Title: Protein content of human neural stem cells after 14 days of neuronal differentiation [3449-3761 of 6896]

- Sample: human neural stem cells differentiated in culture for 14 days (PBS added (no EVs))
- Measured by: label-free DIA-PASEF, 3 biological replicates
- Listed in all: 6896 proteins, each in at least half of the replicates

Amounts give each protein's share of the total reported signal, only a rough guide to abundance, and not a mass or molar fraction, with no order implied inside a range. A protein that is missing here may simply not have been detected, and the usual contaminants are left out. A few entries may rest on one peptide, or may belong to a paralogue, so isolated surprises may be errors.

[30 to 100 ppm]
- Angio-associated migratory cell protein (AAMP)
- Acyl-CoA-binding domain-containing protein 6 (ACBD6)
- Acetyl-coenzyme A synthetase 2-like, mitochondrial (ACSS1)
- Beta-centractin (ACTR1B)
- Arf-GAP with GTPase, ANK repeat and PH domain-containing protein 1 (AGAP1)
- 1-acyl-sn-glycerol-3-phosphate acyltransferase gamma (AGPAT3)
- Protein ELYS (AHCTF1)
- RAC-gamma serine/threonine-protein kinase (AKT3)
- Alpha-1,3/1,6-mannosyltransferase ALG2 (ALG2)
- Ankyrin repeat and MYND domain-containing protein 2 (ANKMY2)
- Ankyrin repeat and SAM domain-containing protein 1A (ANKS1A)
- Apoptotic protease-activating factor 1 (APAF1)
- Methylthioribulose-1-phosphate dehydratase (APIP)
- Amyloid beta precursor like protein 1 (APLP1)
- Rho GTPase-activating protein 32 (ARHGAP32)
- AT-rich interactive domain-containing protein 2 (ARID2)
- AT-rich interactive domain-containing protein 3B (ARID3B)
- Armadillo repeat-containing protein 6 (ARMC6)
- Armadillo-like helical domain-containing protein 3 (ARMH3)
- Activating signal cointegrator 1 complex subunit 2 (ASCC2)
- Tether containing UBX domain for GLUT4 (ASPSCR1)
- Calcium-transporting ATPase type 2C member 1 (ATP2C1)
- V-type proton ATPase subunit G 2 (ATP6V1G2)
- Attractin (ATRN)
- BAG family molecular chaperone regulator 3 (BAG3)
- Bublin coiled-coil protein (BBLN)
- Biogenesis of lysosome-related organelles complex 1 subunit 1 (BLOC1S1)
- Polycomb complex protein BMI-1 (BMI1)
- Serine hydrolase BPHL (BPHL)
- Bromodomain-containing protein 2 (BRD2)
- Bystin (BYSL)
- Uncharacterized protein C11orf98 (C11orf98)
- Uncharacterized protein C1orf198 (C1orf198)
- UPF0489 protein C5orf22 (C5orf22)
- Voltage-dependent L-type calcium channel subunit beta-1 (CACNB1)
- Calcium/calmodulin-dependent protein kinase type II subunit gamma (CAMK2G)
- 3-oxoacyl-[acyl-carrier-protein] reductase (CBR4)
- Coiled-coil domain-containing protein 12 (CCDC12)
- Centriolar coiled-coil protein of 110 kDa (CCP110)
- Membrane cofactor protein (CD46)
- Cadherin-13 (CDH13)
- Cyclin-dependent kinase inhibitor 1B (CDKN1B)
- Mitochondrial intermembrane space import and assembly protein 40 (CHCHD4)
- Polyribonucleotide 5'-hydroxyl-kinase Clp1 (CLP1)
- Putative lipid scramblase CLPTM1 (CLPTM1)
- Clustered mitochondria protein homolog (CLUH)
- Contactin-associated protein 1 (CNTNAP1)
- Cytochrome c oxidase assembly factor 6 homolog (COA6)
- Collagen alpha-1(XVIII) chain (COL18A1)
- Rootletin (CROCC)
- CREB-regulated transcription coactivator 1 (CRTC1)
- Casein kinase I isoform gamma-2 (CSNK1G2/CSNK1G3)
- RNA polymerase II subunit A C-terminal domain phosphatase (CTDP1)
- Cullin-4A (CUL4A)
- Death-associated protein kinase 1 (DAPK1)
- mRNA-decapping enzyme 1A (DCP1A)
- Deoxycytidylate deaminase (DCTD)
- DCN1-like protein 5 (DCUN1D5)
- Protein DDI1 homolog 2 (DDI2)
- D-glutamate cyclase, mitochondrial (DGLUCY)
- 2-oxoadipate dehydrogenase complex component E1 (DHTKD1)
- ATP-dependent RNA helicase DHX29 (DHX29)
- Probable ATP-dependent RNA helicase DHX35 (DHX35)
- Pre-mRNA-splicing factor ATP-dependent RNA helicase PRP16 (DHX38)
- Disks large homolog 5 (DLG5)
- Delta and Notch-like epidermal growth factor-related receptor (DNER)
- DNA (cytosine-5)-methyltransferase 3B (DNMT3B)
- Probable E3 ubiquitin-protein ligase DTX3 (DTX3)
- Dual specificity tyrosine-phosphorylation-regulated kinase 1A (DYRK1A)
- ER degradation-enhancing alpha-mannosidase-like protein 3 (EDEM3)
- Polycomb protein EED (EED)
- Selenocysteine-specific elongation factor (EEFSEC)
- Egl nine homolog 1 (EGLN1)
- Zinc phosphodiesterase ELAC protein 2 (ELAC2)
- Engulfment and cell motility protein 1 (ELMO1)
- Engulfment and cell motility protein 2 (ELMO2)
- Elongator complex protein 1 (ELP1)
- ER membrane protein complex subunit 4 (EMC4)
- Bis(5'-adenosyl)-triphosphatase ENPP4 (ENPP4)
- Histone acetyltransferase p300 (EP300)
- E1A-binding protein p400 (EP400)
- Ephrin type-B receptor 1 (EPHB1)
- Exonuclease 3'-5' domain-containing protein 2 (EXD2)
- F-box/WD repeat-containing protein 11 (FBXW11)
- Ferrochelatase, mitochondrial (FECH)
- Alpha-(1,6)-fucosyltransferase (FUT8)
- Frataxin, mitochondrial (FXN)
- Gamma-aminobutyric acid receptor subunit beta-3 (GABRB3)
- N-acetylgalactosamine-6-sulfatase (GALNS)
- Glycine amidinotransferase, mitochondrial (GATM)
- 1,4-alpha-glucan-branching enzyme (GBE1)
- Glutamate--cysteine ligase catalytic subunit (GCLC)
- DNA replication complex GINS protein PSF1 (GINS1)
- Golgi-associated plant pathogenesis-related protein 1 (GLIPR2)
- Golgin subfamily A member 3 (GOLGA3)
- Golgin subfamily A member 4 (GOLGA4)
- Golgi integral membrane protein 4 (GOLIM4)
- Glutamate-rich WD repeat-containing protein 1 (GRWD1)
- Transcription initiation factor IIA subunit 2 (GTF2A2)
- Histone H2A type 2-C (H2AC20/H2AC18)
- Intracellular hyaluronan-binding protein 4 (HABP4)
- HAUS augmin-like complex subunit 6 (HAUS6)
- HCLS1-associated protein X-1 (HAX1)
- Heme-binding protein 2 (HEBP2)
- E3 ubiquitin-protein ligase HECTD1 (HECTD1)
- Lymphoid-specific helicase (HELLS)
- Porphobilinogen deaminase (HMBS)
- Protein Hook homolog 3 (HOOK3)
- Histone PARylation factor 1 (HPF1)
- Hypoxanthine-guanine phosphoribosyltransferase (HPRT1)
- Iron-sulfur cluster assembly factor IBA57, mitochondrial (IBA57)
- Scaffold protein ILK (ILK)
- Inositol polyphosphate-4-phosphatase type I A (INPP4A)
- Integrator complex subunit 1 (INTS1)
- Integrator complex subunit 9 (INTS9)
- Iron-sulfur cluster assembly 1 homolog, mitochondrial (ISCA1)
- Influenza virus NS1A-binding protein (IVNS1ABP)
- Lysine-specific demethylase 2A (KDM2A)
- UPF0606 protein KIAA1549 (KIAA1549)
- Kinesin-like protein KIF11 (KIF11)
- Kinesin-like protein KIF1B (KIF1B)
- Lipid droplet-associated hydrolase (LDAH)
- LIM domain-binding protein 1 (LDB1)
- Inner nuclear membrane protein Man1 (LEMD3)
- Phospholysine phosphohistidine inorganic pyrophosphate phosphatase (LHPP)
- Leucine-rich repeat and calponin homology domain-containing protein 1 (LRCH1)
- Acyl-coenzyme A thioesterase MBLAC2 (MBLAC2)
- Mediator of RNA polymerase II transcription subunit 25 (MED25)
- Mediator of RNA polymerase II transcription subunit 7 (MED7)
- tRNA (guanine-N(7)-)-methyltransferase (METTL1)
- Microfibrillar-associated protein 1 (MFAP1)
- E3 ubiquitin-protein ligase Midline-1 (MID1)
- Protein MIS12 homolog (MIS12)
- MORC family CW-type zinc finger protein 3 (MORC3)
- Multiple PDZ domain protein (MPDZ)
- Large ribosomal subunit protein uL13m (MRPL13)
- Large ribosomal subunit protein uL2m (MRPL2)
- Large ribosomal subunit protein uL3m (MRPL3)
- Large ribosomal subunit protein mL49 (MRPL49)
- Large ribosomal subunit protein mL54 (MRPL54)
- Small ribosomal subunit protein uS15m (MRPS15)
- Small ribosomal subunit protein mS40 (MRPS18B)
- Small ribosomal subunit protein mS33 (MRPS33)
- Small ribosomal subunit protein uS5m (MRPS5)
- Myb/SANT-like DNA-binding domain-containing protein 2 (MSANTD2)
- Metastasis-associated protein MTA3 (MTA3)
- Microtubule cross-linking factor 2 (MTCL2)
- Phosphatidylinositol-3,5-bisphosphate 3-phosphatase MTMR2 (MTMR2)
- Poly(A) RNA polymerase, mitochondrial (MTPAP)
- Methionine synthase (MTR)
- Matrix-remodeling-associated protein 7 (MXRA7)
- Unconventional myosin-Ic (MYO1C)
- Unconventional myosin-IXb (MYO9B)
- N-alpha-acetyltransferase 25, NatB auxiliary subunit (NAA25)
- Nibrin (NBN)
- Condensin complex subunit 3 (NCAPG)
- Kinetochore protein NDC80 homolog (NDC80)
- Sialidase-1 (NEU1)
- Neurofibromin (NF1)
- Nischarin (NISCH)
- Nicotinamide/nicotinic acid mononucleotide adenylyltransferase 1 (NMNAT1)
- Nucleolar protein 11 (NOL11)
- 7-methylguanosine phosphate-specific 5'-nucleotidase (NT5C3B)
- NudC domain-containing protein 3 (NUDCD3)
- U8 snoRNA-decapping enzyme (NUDT16)
- Diphosphoinositol polyphosphate phosphohydrolase 2 (NUDT4)
- Noelin-2 (OLFM2)
- Origin recognition complex subunit 5 (ORC5)
- Osteopetrosis-associated transmembrane protein 1 (OSTM1)
- Deubiquitinase OTUD6B (OTUD6B)
- Peptidyl-glycine alpha-amidating monooxygenase (PAM)
- Poly(A)-specific ribonuclease PARN (PARN)
- PAX3- and PAX7-binding protein 1 (PAXBP1)
- Pre-mRNA cleavage complex 2 protein Pcf11 (PCF11)
- Choline-phosphate cytidylyltransferase A (PCYT1A)
- [Pyruvate dehydrogenase [acetyl-transferring]]-phosphatase 1, mitochondrial (PDP1)
- Pescadillo homolog (PES1)
- E3 SUMO-protein ligase PIAS4 (PIAS4)
- PIH1 domain-containing protein 1 (PIH1D1)
- Phosphatidylinositol 5-phosphate 4-kinase type-2 alpha (PIP4K2A)
- Cytoplasmic phosphatidylinositol transfer protein 1 (PITPNC1)
- Serine/threonine-protein kinase N2 (PKN2)
- Pleckstrin homology domain-containing family A member 5 (PLEKHA5)
- Phospholipid scramblase 3 (PLSCR3)
- Bifunctional polynucleotide phosphatase/kinase (PNKP)
- RNA-binding protein PNO1 (PNO1)
- DNA polymerase epsilon subunit 3 (POLE3)
- Liprin-alpha-1 (PPFIA1)
- Liprin-alpha-2 (PPFIA2)
- Periphilin-1 (PPHLN1)
- Protein phosphatase 1 regulatory subunit 21 (PPP1R21)
- Serine/threonine-protein phosphatase 2A 65 kDa regulatory subunit A beta isoform (PPP2R1B)
- DNA primase small subunit (PRIM1)
- Protein arginine N-methyltransferase 3 (PRMT3)
- Protein PRRC1 (PRRC1)
- Exopolyphosphatase PRUNE1 (PRUNE1)
- Tyrosine-protein phosphatase non-receptor type 9 (PTPN9)
- Pentraxin-related protein PTX3 (PTX3)
- Pseudouridylate synthase 7 homolog (PUS7)
- Pyrroline-5-carboxylate reductase 3 (PYCR3)
- Ras-related protein Rab-34 (RAB34)
- Ras-related protein Rab-8A (RAB8A)
- Rab5 GDP/GTP exchange factor (RABGEF1)
- Rap guanine nucleotide exchange factor 2 (RAPGEF2)
- Ras-associated and pleckstrin homology domains-containing protein 1 (RAPH1)
- Retinoblastoma-associated protein (RB1)
- RNA-binding protein 42 (RBM42)
- RNA-binding protein 6 (RBM6)
- RNA 3'-terminal phosphate cyclase-like protein (RCL1)
- Retinol dehydrogenase 14 (RDH14)
- Reelin (RELN)
- Arginine-glutamic acid dipeptide repeats protein (RERE)
- Replication factor C subunit 1 (RFC1)
- RanBP2-like and GRIP domain-containing protein 3 (RGPD3)
- Rhomboid domain-containing protein 2 (RHBDD2)
- RNA polymerase II-associated protein 3 (RPAP3)
- Ribonuclease P protein subunit p38 (RPP38)
- Ras-related GTP-binding protein A (RRAGA)
- Arginine/serine-rich coiled-coil protein 2 (RSRC2)
- Sal-like protein 1 (SALL1)
- Lathosterol oxidase (SC5D)
- Secretogranin-2 (SCG2)
- Epimerase family protein SDR39U1 (SDR39U1)
- Serine dehydratase-like (SDSL)
- Methanethiol oxidase (SELENBP1)
- Selenoprotein F (SELENOF)
- Selenoprotein S (SELENOS)
- Serpin B9 (SERPINB9)
- SH2 domain-containing protein 3C (SH2D3C)
- Protein Shroom2 (SHROOM2)
- Paired amphipathic helix protein Sin3b (SIN3B)
- Signal-induced proliferation-associated protein 1 (SIPA1)
- Signal-induced proliferation-associated 1-like protein 2 (SIPA1L2)
- CMP-sialic acid transporter (SLC35A1)
- Sodium-coupled neutral amino acid transporter 7 (SLC38A7)
- Sodium- and chloride-dependent creatine transporter 1 (SLC6A8)
- Stromal membrane-associated protein 2 (SMAP2)
- SWI/SNF-related matrix-associated actin-dependent regulator of chromatin subfamily A containing DEAD/H box 1 (SMARCAD1)
- Nonsense-mediated mRNA decay factor SMG8 (SMG8)
- Survival motor neuron protein (SMN1)
- Sphingomyelin phosphodiesterase 3 (SMPD3)
- Sphingomyelin phosphodiesterase 4 (SMPD4)
- U4/U6.U5 small nuclear ribonucleoprotein 27 kDa protein (SNRNP27)
- Beta-2-syntrophin (SNTB2)
- Sorting nexin-11 (SNX11)
- Sortilin-related receptor (SORL1)
- Msx2-interacting protein (SPEN)
- SPRY domain-containing protein 7 (SPRYD7)
- Helicase SRCAP (SRCAP)
- Syntaxin-17 (STX17)
- Syntaxin-5 (STX5)
- Syntaxin-binding protein 3 (STXBP3)
- SUN domain-containing protein 1 (SUN1)
- ATP-dependent RNA helicase SUPV3L1, mitochondrial (SUPV3L1)
- Polycomb protein SUZ12 (SUZ12)
- Switch-associated protein 70 (SWAP70)
- E3 ubiquitin-protein ligase synoviolin (SYVN1)
- TGF-beta-activated kinase 1 and MAP3K7-binding protein 1 (TAB1)
- Substance-P receptor (TACR1)
- TBC domain-containing protein kinase-like protein (TBCK)
- Telomere length regulation protein TEL2 homolog (TELO2)
- Teneurin-3 (TENM3)
- Probable tRNA(His) guanylyltransferase (THG1L)
- Transmembrane protein 263 (TMEM263)
- Mechanosensitive cation channel TMEM63B (TMEM63B)
- Transmembrane protein 94 (TMEM94)
- Thioredoxin-related transmembrane protein 2 (TMX2)
- Torsin-1A (TOR1A)
- U5 small nuclear ribonucleoprotein TSSC4 (TSSC4)
- Tetratricopeptide repeat protein 13 (TTC13)
- Gamma-tubulin complex component 3 (TUBGCP3)
- Thioredoxin, mitochondrial (TXN2)
- Ubiquitin-associated protein 1 (UBAP1)
- Ubiquitin-conjugating enzyme E2 C (UBE2C)
- Ubiquitin-conjugating enzyme E2 Z (UBE2Z)
- Ubiquitin conjugation factor E4 B (UBE4B)
- Ubiquitin-like protein 7 (UBL7)
- Ubiquilin-2 (UBQLN2)
- UBX domain-containing protein 6 (UBXN6)
- Cytochrome b-c1 complex subunit 8 (UQCRQ)
- Unconventional prefoldin RPB5 interactor 1 (URI1)
- Ubiquitin carboxyl-terminal hydrolase 3 (USP3)
- U3 small nucleolar RNA-associated protein 18 homolog (UTP18)
- tRNA (guanine-N(7)-)-methyltransferase non-catalytic subunit WDR4 (WDR4)
- Wolframin (WFS1)
- Exportin-4 (XPO4)
- DNA repair protein XRCC4 (XRCC4)
- YEATS domain-containing protein 4 (YEATS4)
- Zinc finger CCCH domain-containing protein 13 (ZC3H13)
- Palmitoyltransferase ZDHHC17 (ZDHHC17)
- Zinc finger protein 24 (ZNF24)
- Zinc finger protein 445 (ZNF445)
- Zinc finger and SCAN domain-containing protein 18 (ZSCAN18)
- Centromere/kinetochore protein zw10 homolog (ZW10)

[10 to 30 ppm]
- Dol-P-Glc:Glc(2)Man(9)GlcNAc(2)-PP-Dol alpha-1,2-glucosyltransferase (ALG10/ALG10B)
- CAP-Gly domain-containing linker protein 3 (CLIP3)
- Embryonal Fyn-associated substrate (EFS)
- FYVE, RhoGEF and PH domain-containing protein 4 (FGD4)
- Huntingtin (HTT)
- Immunoglobulin superfamily DCC subclass member 3 (IGDCC3)
- Lysine-specific demethylase 2B (KDM2B)
- Protein ENL (MLLT1)
- Metaxin-3 (MTX3)
- Queuine tRNA-ribosyltransferase accessory subunit 2 (QTRT2)
- RNA-binding protein 33 (RBM33)
- REST corepressor 1 (RCOR1)
- Small ribosomal subunit protein eS4, Y isoform 1 (RPS4Y1)
- Electroneutral sodium bicarbonate exchanger 1 (SLC4A8)
- Tetratricopeptide repeat protein 38 (TTC38)
- Ubiquitin-conjugating enzyme E2 Q1 (UBE2Q1)
- Vacuolar protein sorting-associated protein 18 homolog (VPS18)
- Zinc finger protein 423 (ZNF423)
- Zinc finger protein 8 (ZNF8)